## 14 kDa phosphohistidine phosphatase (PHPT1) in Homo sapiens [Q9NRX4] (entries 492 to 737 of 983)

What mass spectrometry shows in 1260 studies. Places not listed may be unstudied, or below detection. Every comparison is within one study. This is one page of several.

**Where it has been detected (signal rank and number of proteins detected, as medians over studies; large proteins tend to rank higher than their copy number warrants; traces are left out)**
  head and neck squamous cell carcinoma tumor  #2400 of 9200 (1 study)
  right atrial appendage  #1600 of 3900 (1 study)
  Caki-2 cells  #1500 of 3300 (1 study)
  MNT-1 cells  #1900 of 5800 (2 studies, 1500 to 2400)
  leukemic stem/progenitor cells  #2300 of 7800 (1 study)
  naive T cells  #1900 of 5400 (1 study)
  LS174T cells  #1800 of 4700 (2 studies, 1400 to 2100)
  HCA2 fibroblasts  #1200 of 2000 (1 study)
  nasal secretions  #970 of 1400 (1 study)
  colorectal adenoma  #2100 of 6300 (2 studies, 2000 to 2200)
  C-28/I2 cells  #1600 of 3800 (1 study)
  regulatory T cells  #1400 of 3100 (1 study)
  HaCaT cells  #1800 of 4900 (6 studies, 600 to 3300)
  naive pluripotent stem cells  #1700 of 4300 (1 study)
  NB4 cells  #1800 of 4900 (2 studies, 1500 to 2200)
  K029A cells  #2100 of 6600 (1 study)
  U2OS cells  #2000 of 5900 (16 studies, middle half 1500 to 2600)
  HEL cells  #1900 of 5500 (1 study)
  K562 cells  #2100 of 6200 (20 studies, middle half 1300 to 2500)
  SUIT-2 cells  #1300 of 2300 (2 studies, 1200 to 1300)
  activated CD4+ T cells  #1600 of 3400 (1 study)
  MDA-MB-231 cells  #1800 of 4700 (28 studies, middle half 1200 to 2700)
  BT-549 cells  #2000 of 5900 (4 studies, 1700 to 2900)
  VL-17A cells  #2100 of 6100 (1 study)
  SaOS-2 cells  #2000 of 5400 (2 studies, 1600 to 2300)
  prostate cancer cells  #2600 of 9600 (1 study)
  meninges  #1300 of 2400 (1 study)
  LP-1 cells  #2400 of 8100 (1 study)
  HPAF-II cells  #1400 of 2700 (3 studies, 890 to 1500)
  NCI-H292 cells  #2100 of 6000 (1 study)
  KMS-34 cells  #1800 of 4700 (1 study)
  skin mast cells  #1500 of 2900 (1 study)
  OPM-2 cells  #2400 of 8100 (1 study)
  UMRC-2 cells  #1300 of 2400 (1 study)
  esophagus  #1700 of 4100 (2 studies, 650 to 2800)
  WM-266-4 cells  #1300 of 2500 (1 study)
  appendix  #1200 of 2000 (1 study)
  MO3.13 cells  #1400 of 2600 (2 studies, 550 to 2200)
  kidney  #1600 of 3600 (6 studies, 640 to 1800)
  bronchoalveolar lavage fluid  #1500 of 3200 (2 studies, 340 to 2700)
  293T cells (Homo sapiens with Severe acute respiratory syndrome coronavirus 2)  #2400 of 7600 (1 study)
  nasal mucosa  #1700 of 4000 (1 study)
  CHME3 cells  #1700 of 3800 (1 study)
  occipital cortex  #1700 of 3800 (1 study)
  amnion  #1300 of 2100 (1 study)
  JSQ-3 cells  #1600 of 3300 (1 study)
  HBEC3-KT cells  #1900 of 4600 (1 study)
  WI-38 cells  #1400 of 2500 (1 study)
  AGS cells  #2000 of 5300 (3 studies, 1600 to 2200)
  HepG2 cells  #2300 of 6700 (17 studies, middle half 1000 to 2800)
  Ishikawa cells  #2000 of 5400 (2 studies, 1300 to 2800)
  DKFZ-BT66 cells  #2100 of 5700 (1 study)
  Expi293F cells  #1600 of 3400 (1 study)
  H4 cells  #2000 of 5100 (1 study)
  adipocytes  #1700 of 3700 (2 studies, 1500 to 1900)
  oocytes  #1200 of 1900 (1 study)
  mobilized peripheral blood CD34+ cells  #2600 of 8300 (1 study)
  HUVEC  #2200 of 6300 (6 studies, 1200 to 3100)
  LPS141 cells  #2300 of 6600 (1 study)
  urothelial cells (Homo sapiens with BK polyomavirus)  #2500 of 7500 (1 study)
  bone marrow reticulocytes  #1200 of 1700 (1 study)
  ECRF24 cells  #1600 of 3300 (1 study)
  HFFF-TERT fibroblasts (Homo sapiens with Human betaherpesvirus 5)  #2400 of 7000 (2 studies, 1300 to 3500)
  granulosa cells  #1800 of 4000 (4 studies, 930 to 2200)
  SK-N-SH cells (Homo sapiens with West Nile virus)  #1600 of 3200 (1 study)
  MAST109 cells  #2700 of 8700 (1 study)
  glomerulus  #1200 of 1900 (3 studies, 620 to 1400)
  endothelial cells  #1900 of 4300 (1 study)
  SCC61 cells  #1700 of 3300 (1 study)
  urothelial cells  #2500 of 7500 (1 study)
  NCI-H2030 cells  #2200 of 5600 (2 studies, 1600 to 2800)
  iris  #1500 of 2800 (1 study)
  SNU-387 cells  #2300 of 6300 (2 studies, 2200 to 2500)
  SK-N-SH cells  #1700 of 3300 (1 study)
  iPS cells  #1800 of 3800 (4 studies, 1600 to 6200)
  CFPAC-1 cells  #1400 of 2200 (2 studies)
  RPTEC/TERT1 cells  #1700 of 3300 (2 studies, 1600 to 1800)
  iPSC-derived macrophages  #2000 of 4500 (4 studies, 450 to 2200)
  iPSC-derived cardiac cells  #2400 of 6800 (1 study)
  GP2d cells  #2300 of 6200 (1 study)
  A375 cells  #2300 of 6100 (11 studies, middle half 1600 to 3200)
  pleura  #2200 of 5500 (1 study)
  HT-29 cells  #2600 of 7500 (5 studies, 1500 to 4500)
  brain microvascular endothelial cells  #2100 of 4900 (5 studies, 1700 to 2800)
  RD cells  #2600 of 7700 (2 studies, 2200 to 3000)
  SUM159PT cells  #2300 of 6000 (4 studies, 1400 to 3700)
  T47D cells  #2100 of 4800 (5 studies, 940 to 3700)
  Caco-2 cells (Homo sapiens with Severe acute respiratory syndrome coronavirus 2)  #2100 of 5100 (4 studies, 1100 to 3400)
  SK-MEL-239 cells  #2000 of 4700 (1 study)
  HSMM-C3 cells  #1900 of 4100 (1 study)
  glomeruli  #1900 of 3800 (2 studies, 890 to 2800)
  testis  #2300 of 5700 (1 study)
  SK-N-SH cells (Homo sapiens with Japanese encephalitis virus)  #1700 of 3200 (1 study)
  RS4;11 cells  #2300 of 5800 (1 study)
  oral squamous cell carcinoma  #2000 of 4600 (1 study)
  3D bone model  #1800 of 3300 (1 study)
  BJ-5ta cells  #2400 of 6400 (1 study)
  RCC4 cells  #2400 of 6300 (1 study)
  C3A cells  #1800 of 3400 (1 study)
  RERF-LC-KJ cells  #1700 of 3300 (1 study)
  cortical plate  #1600 of 2600 (1 study)
  1321N1 cells  #3200 of 11000 (1 study)
  pancreatic stroma  #2200 of 5300 (1 study)
  U251 cells  #2300 of 5400 (3 studies, 930 to 2800)
  KCNR cells  #2900 of 8700 (1 study)
  SK-HEP-1 cells  #1900 of 3600 (1 study)
  blood neutrophils  #1800 of 3500 (8 studies, middle half 1400 to 2000)
  BxPC-3 cells  #1800 of 3300 (3 studies, 1400 to 1800)
  MCF10A cells  #1800 of 3400 (7 studies, 500 to 4000)
  SQ20B cells  #1800 of 3200 (1 study)
  glioblastoma stem cells  #1800 of 3400 (1 study)
  HL-60 cells  #2300 of 5500 (4 studies, 1000 to 3500)
  HFF-1 cells (Homo sapiens with Human betaherpesvirus 5)  #2200 of 5100 (1 study)
  brainstem  #2000 of 4000 (1 study)
  olfactory neuroepithelial cells  #1700 of 2900 (1 study)
  AC16 cells  #2500 of 6500 (2 studies, 2000 to 3000)
  iPSC-derived microglia  #2200 of 4800 (4 studies, 1100 to 4000)
  ileum  #1900 of 3500 (1 study)
  UM-UC-3 cells  #2000 of 4100 (2 studies, 1200 to 2900)
  cardiac microtissue  #1800 of 3300 (1 study)
  placental villi  #1800 of 3200 (1 study)
  gastric cancer cell lines  #2800 of 7500 (1 study)
  A431 cells  #2500 of 6200 (2 studies, 1400 to 3600)
  SeAx cells  #1900 of 3500 (1 study)
  HPDE cells  #1600 of 2500 (1 study)
  intrahepatic cholangiocarcinoma cell lines  #1700 of 2700 (1 study)
  OCI-AML2 cells  #2300 of 5200 (2 studies, 1600 to 3100)
  colon organoids  #1900 of 3300 (3 studies, 860 to 2500)
  T-REx-293 cells  #2700 of 7100 (2 studies, 2300 to 3100)
  osteoblasts  #2700 of 7100 (1 study)
  293T cells  #2400 of 5400 (2 studies, 2000 to 2700)
  SW480 cells  #2900 of 7900 (5 studies, 1200 to 3400)
  trophoblast stem cells  #2400 of 5200 (2 studies, 1800 to 2900)
  HFFF2 cells  #2700 of 6700 (1 study)
  skin-derived mast cells  #2100 of 4100 (1 study)
  fibroblasts (Homo sapiens with human cytomegalovirus)  #2700 of 6600 (1 study)
  OVSAHO cells  #2300 of 5000 (1 study)
  amniotic fluid cells  #1700 of 2700 (1 study)
  CD4+CCR6+ T cells  #2300 of 5000 (1 study)
  Huh7 cells (Homo sapiens with MERS coronavirus)  #2700 of 6900 (1 study)
  transplanted colon organoids  #2700 of 6700 (1 study)
  COR-L24 cells  #3100 of 8500 (1 study)
  kidney tubules  #2400 of 5000 (1 study)
  temporal cortex  #2500 of 5300 (1 study)
  PL-21 cells  #2600 of 5700 (1 study)
  liver  #2300 of 4700 (17 studies, middle half 1600 to 3100)
  ovarian clear cell carcinoma cells  #2600 of 6100 (1 study)
  SKM-1 cells  #2600 of 6000 (1 study)
  RKO cells  #2800 of 7000 (5 studies, 950 to 3700)
  urothelial tumor cells  #2100 of 3700 (1 study)
  SK-MEL-28 cells  #3500 of 11000 (1 study)
  NIH:OVCAR-3 cells  #2400 of 4900 (1 study)
  limbal epithelial stem cells  #2200 of 4100 (1 study)
  NCI-H838 cells  #1900 of 3100 (1 study)
  rectal cancer  #2200 of 4000 (1 study)
  peripheral blood mononuclear cells  #2700 of 6300 (3 studies, 2700 to 2800)
  AML cells  #2600 of 5800 (4 studies, 1200 to 3700)
  A431/CCKBR cells  #2100 of 3500 (1 study)
  dentate gyrus  #2400 of 4900 (1 study)
  LUHMES cells  #2400 of 4700 (2 studies, 2100 to 2700)
  primary hepatocytes  #2400 of 4900 (3 studies, 1200 to 3800)
  OVCAR-3 cells  #3300 of 8700 (2 studies, 2400 to 4200)
  mammary epithelial and breast cancer cell lines  #2300 of 4300 (1 study)
  MOLT-16 cells  #2000 of 3400 (1 study)
  143B cells  #2400 of 4500 (1 study)
  HEL92.1.7 cells  #2700 of 5800 (1 study)
  PC-3 cells  #2900 of 6900 (7 studies, 2100 to 3500)
  ME-1 cells  #2700 of 5800 (1 study)
  dermal microvascular endothelial cells  #2900 of 6700 (2 studies, 1200 to 4600)
  iPSC-derived endothelial cells  #2900 of 6700 (1 study)
  BT-20 cells  #2800 of 6000 (2 studies, 1100 to 4400)
  liver metastasis  #3000 of 7000 (1 study)
  low-density neutrophils  #2000 of 3100 (1 study)
  SK-N-BE(2) cells (Homo sapiens with Human alphaherpesvirus 3)  #2700 of 5600 (1 study)
  stem cell-derived cardiomyocyte aggregates  #2300 of 4000 (1 study)
  LS1034 cells  #3200 of 7900 (1 study)
  T24 cells  #3200 of 7700 (2 studies, 3100 to 3300)
  THP-1 cells (Homo sapiens with Mycobacterium marinum)  #2000 of 3100 (1 study)
  THP-1 macrophages (Homo sapiens with Vaccinia virus)  #3100 of 7200 (1 study)
  valve interstitial cells  #3200 of 7600 (1 study)
  A549 cells (Homo sapiens with Human adenovirus C serotype 5)  #2700 of 5600 (1 study)
  NCI-H929 cells  #3400 of 8500 (1 study)
  bile duct  #2500 of 4600 (1 study)
  H1792 cells  #2000 of 2900 (1 study)
  SCaBER cells  #2700 of 5400 (1 study)
  pancreatic cancer cells  #3100 of 7000 (2 studies, 1400 to 4800)
  acute myeloid leukemia cells  #2400 of 4300 (1 study)
  JeKo-1 cells  #2800 of 5500 (1 study)
  MDA-MB-468 cells  #3100 of 6700 (3 studies, 1200 to 3600)
  parietal cortex  #2300 of 3700 (1 study)
  proximal tubular epithelial cells  #3000 of 6400 (1 study)
  renal proximal tubular epithelial cells  #3300 of 7500 (1 study)
  U937 cells  #2800 of 5400 (6 studies, 2500 to 4100)
  tumor-associated macrophages  #2600 of 4700 (2 studies, 1600 to 3600)
  CaOV3 cells  #2700 of 5000 (1 study)
  renal proximal tubular epithelial cells (Homo sapiens with BK polyomavirus)  #3300 of 7500 (1 study)
  giant cell tumor of bone cells  #3200 of 7000 (1 study)
  1BR3-hTERT cells  #3300 of 7400 (1 study)
  Flp-In T-REx 293 cells  #3500 of 8300 (1 study)
  cholangiocytes  #3400 of 7500 (1 study)
  substantia nigra  #2800 of 5000 (2 studies, 2200 to 3400)
  endometrium  #2500 of 4000 (1 study)
  OE33 cells  #2600 of 4600 (2 studies, 1500 to 3800)
  placental villi (Homo sapiens with Zika virus)  #2200 of 3200 (1 study)
  LS180 cells  #4100 of 11000 (1 study)
  RH36 cells  #2600 of 4300 (1 study)
  MEG-01 cells  #3400 of 7400 (1 study)
  osteosarcoma cells  #3400 of 7100 (1 study)
  NCI-H660 cells  #3900 of 9500 (1 study)
  gingival fibroblasts (Homo sapiens with Human alphaherpesvirus 1)  #2900 of 5200 (1 study)
  hepatic stellate cells  #3300 of 6400 (1 study)
  JHOC-5 cells  #3400 of 6900 (2 studies, 2200 to 4500)
  Mast97 cells  #3900 of 8700 (1 study)
  OECM-1 cells  #3400 of 6700 (1 study)
  JJN-3 cells  #3800 of 8400 (1 study)
  urothelial tumoroids  #2600 of 3800 (1 study)
  fibroblasts  #2900 of 4700 (5 studies, 1600 to 4200)
  stem cell-derived cerebral organoids  #3200 of 5600 (1 study)
  LM2 cells  #3700 of 7400 (1 study)
  occipital artery  #2800 of 4200 (1 study)
  colon goblet cells  #3600 of 6800 (1 study)
  ES-2 cells  #3100 of 4800 (1 study)
  IMR-90 cells  #3800 of 7500 (1 study)
  OV231 cells  #3800 of 7200 (1 study)
  glioma stem cells  #4100 of 8500 (2 studies, 3800 to 4400)
  lung adenocarcinoma cells  #3800 of 7100 (2 studies, 3700 to 3900)
  neural stem cells  #4300 of 8400 (2 studies, 3300 to 5300)
  Hep3B2.1-7 cells  #3800 of 6600 (1 study)
  U1 cells (Homo sapiens with Human immunodeficiency virus 1)  #3800 of 6400 (1 study)
  A673 cells  #3800 of 6300 (1 study)
  PEO1 cells  #3800 of 6300 (1 study)
  SNU-423 cells  #3900 of 6600 (1 study)
  liver sinusoidal endothelial cells  #4000 of 6800 (1 study)
  Burkitt lymphoma tumor  #3300 of 4900 (1 study)
  CD8+ CAR-T cells  #3900 of 6400 (1 study)
  TEX cells  #4000 of 6800 (1 study)
  Calu-3 cells (Homo sapiens with Severe acute respiratory syndrome coronavirus 2)  #4300 of 7400 (4 studies, 1200 to 5000)
  SU.86.86 cells  #4400 of 7900 (1 study)
  placenta barrier model  #4200 of 7000 (1 study)
  HFFF2 cells (Homo sapiens with Human betaherpesvirus 5)  #4200 of 6800 (1 study)
  A375R cells  #3800 of 5600 (1 study)
  EGI-1 cells  #3900 of 5800 (1 study)
  A549-hACE2 cells  #4300 of 6700 (1 study)
  tumor pericytes  #3900 of 5600 (1 study)
  A549-hACE2 cells (Homo sapiens with Severe acute respiratory syndrome coronavirus 2)  #4300 of 6700 (1 study)
  patient-derived tumoroids  #4400 of 6600 (1 study)